**Mvb12b, Multivesicular body subunit 12B, Mus musculus**

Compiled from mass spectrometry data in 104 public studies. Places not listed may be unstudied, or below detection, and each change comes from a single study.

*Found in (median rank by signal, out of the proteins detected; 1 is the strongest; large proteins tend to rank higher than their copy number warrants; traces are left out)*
- cortical neurons (Mus musculus with West Nile virus) [rank 1400 of 4800 (1 study)]
- inhibitory forebrain neurons [rank 1700 of 3800 (1 study)]
- embryonic cerebral cortex [rank 2600 of 6200 (2 studies, 2300 to 2900)]
- sciatic nerve [rank 2600 of 6400 (5 studies, 1500 to 4000)]
- dentate gyrus [rank 2300 of 4700 (1 study)]
- primary neurons [rank 3200 of 9200 (1 study)]
- hippocampal neurons [rank 3200 of 7300 (2 studies, 2500 to 3800)]
- cortical neurons [rank 2700 of 5500 (7 studies, 1900 to 3700)]
- nucleus accumbens [rank 2800 of 5400 (1 study)]
- cerebral cortex [rank 3200 of 6600 (9 studies, middle half 2600 to 3800)]
- cortico-hippocampal neurons [rank 2500 of 4000 (1 study)]
- cultured hippocampal neurons [rank 2700 of 4400 (1 study)]
- cortical cultures [rank 2700 of 4200 (1 study)]
- neocortex [rank 3000 of 5100 (1 study)]
- hippocampus [rank 3300 of 6200 (14 studies, middle half 3100 to 3900)]
- prefrontal cortex [rank 3300 of 6200 (3 studies, 3200 to 4000)]
- brain [rank 3300 of 6100 (15 studies, middle half 2700 to 4400)]
- cerebellum [rank 3300 of 6300 (4 studies, 2400 to 4500)]
- corpus callosum [rank 3100 of 5100 (2 studies, 2700 to 3600)]
- somites [rank 3800 of 7500 (1 study)]
- microglia [rank 3600 of 6700 (6 studies, 2300 to 4900)]
- striatum [rank 3600 of 6100 (4 studies, 2900 to 4200)]
- spinal cord stem cell cultures [rank 4000 of 7700 (1 study)]
- embryo head [rank 4000 of 7400 (1 study)]
- thalamus [rank 4400 of 8800 (1 study)]
- mast cells [rank 3800 of 6600 (1 study)]
- anterior presomitic mesoderm [rank 4200 of 7500 (1 study)]
- retina [rank 4100 of 6700 (4 studies, 2600 to 4900)]
- dorsal root ganglion [rank 4400 of 7900 (3 studies, 3500 to 5100)]
- kidney [rank 4400 of 6800 (1 study)]
- mini-oocytes [rank 4200 of 6000 (1 study)]
- bone marrow-derived macrophages [rank 4200 of 6100 (1 study)]
- posterior presomitic mesoderm [rank 4800 of 7400 (1 study)]
- cortex [rank 4500 of 6700 (1 study)]
- thoracic aorta [rank 5000 of 7900 (1 study)]
- cultured microglia [rank 4800 of 7000 (1 study)]
- podocytes [rank 5000 of 7400 (1 study)]
- blood progenitor cells [rank 5300 of 8300 (1 study)]
- embryonic fibroblasts [rank 5700 of 8800 (1 study)]
- spinal cord macrophages [rank 5700 of 8400 (1 study)]
- thymus [rank 5600 of 8000 (1 study)]

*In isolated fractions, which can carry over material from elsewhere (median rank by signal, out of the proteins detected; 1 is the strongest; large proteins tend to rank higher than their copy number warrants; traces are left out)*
- B16-F10 cells, extracellular vesicles [rank 180 of 1500 (1 study)]
- B16-F1R2 cells, extracellular vesicles [rank 190 of 1500 (1 study)]
- B16-F1 cells, extracellular vesicles [rank 180 of 1500 (1 study)]
- dermal microvascular endothelial cells, extracellular vesicles [rank 380 of 3300 (1 study)]
- GT1-7 cells, mitochondria [rank 830 of 3400 (1 study)]
- cancer-associated fibroblasts, culture medium [rank 960 of 3400 (1 study)]

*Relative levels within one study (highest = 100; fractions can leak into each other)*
- microglia 100, cultured microglia 26, BV-2 cells 10
- sciatic nerve 100, dorsal spinal cord 65, dorsal root ganglion 42
- fractions of neural stem cells: whole 100, cytosol 80, nucleus 39
- fractions of 4T1 cells: small extracellular vesicles 100, motile vesicles 3, large extracellular vesicles 2, blebbisomes 1, down to 2800 g pellet 1

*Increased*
- CD3/CD28 activation for 24 h vs non-stimulated, empty vector — primary CD4+ T cells from mice transduced with an empty vector — 2.2x (n=4)
- CD3/CD28 activation for 48 h vs non-stimulated, empty vector — primary CD4+ T cells from mice transduced with an empty vector — 2.3x (n=4)
- Dot1l knockout vs wild type — mouse CD8 T cells activated and expanded in culture for 8 days — 2.3x (n=4)
- SGC-0946 vs DMSO — mouse CD8 T cells activated and expanded in culture for 8 days — 1.8x (n=4)
- Rbm20 P635L knock-in vs wild type — NP-40 soluble fraction of left ventricles of 14-17 week old mice — 1.3x (n=6)

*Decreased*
- APP NL-G-F knock-in vs wild type, 12 months old — CD11b-positive microglia isolated from cerebrum of mice — 1.8x (n=3)

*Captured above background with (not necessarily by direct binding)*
- TMEM192-3xHA anti-HA LysoIP vs untagged background, cells without human APOE — anti-HA lysosome immunoprecipitates from mouse Neuro-2a neuroblastoma cells — 1900x (n=3)
- TMEM192-3xHA anti-HA LysoIP vs untagged background, cells expressing human APOE3 — anti-HA lysosome immunoprecipitates from mouse Neuro-2a neuroblastoma cells — 300x (n=3)

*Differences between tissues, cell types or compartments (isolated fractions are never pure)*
- MoVes vs small EVs — extracellular vesicles from mouse 4T1 breast cancer cells — 26x lower (n=3)
- isolated brain endothelial cells vs full brain tissue — Mus musculus — 1.9x lower (n=4)
- GFP-positive interneurons vs GFP-negative cells, both sham — Mus musculus — 3.7x higher (n=6)
- dorsal spinal cord vs dorsal root ganglia — Mus musculus — 1.5x higher (n=6)
- nucleus vs whole cell input — mouse neural stem cells — 2.5x lower (n=4)
- exosomes vs parental cell lysate — Mus musculus T-cell blasts — quantified only in CD8 exosomes (n=3)